## Plasma organic acids in human septic shock with gram-negative bloodstream infection versus other intensive care patients (HILIC, negative mode)

Plasma from septic shock patients with gram-negative bacteria in their blood cultures was compared with plasma from intensive care patients admitted for other reasons. Anionic metabolites were measured by negative-mode hydrophilic interaction chromatography and mass spectrometry. Both groups were critically ill, so the comparison targets infection-specific effects rather than illness in general.

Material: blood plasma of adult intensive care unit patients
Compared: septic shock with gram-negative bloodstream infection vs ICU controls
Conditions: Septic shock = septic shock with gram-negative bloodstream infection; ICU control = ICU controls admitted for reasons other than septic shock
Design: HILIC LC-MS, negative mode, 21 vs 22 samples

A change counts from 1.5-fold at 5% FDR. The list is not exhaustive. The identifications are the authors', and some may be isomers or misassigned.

Of 84 compounds compared, 3 were higher and 4 lower in “Septic shock” than in “ICU control”.

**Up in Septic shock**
metabolite	fold	consistent replicates
Pyruvic acid	3.5x	17/18
Homovanillic acid	2x	18/21
Inositol	1.8x	19/21

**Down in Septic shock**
name	fold	consistent replicates
Indole-3-propionic acid	2.6x	14/15
Valeric acid or Methylbutyric acid or Isovaleric acid	2x	15/20
Suberic acid	2x	20/21
Sebacic acid	1.9x	19/21

Pyruvate is higher in septic shock, consistent with disturbed oxidative metabolism and raised glycolytic flux in shock. Indole-3-propionate, a product of gut bacteria, is lower, which may reflect antibiotic exposure or a disturbed gut microbiota. A five-carbon short-chain fatty acid (valerate or an isomer) and the dicarboxylic acids suberate and sebacate are also lower.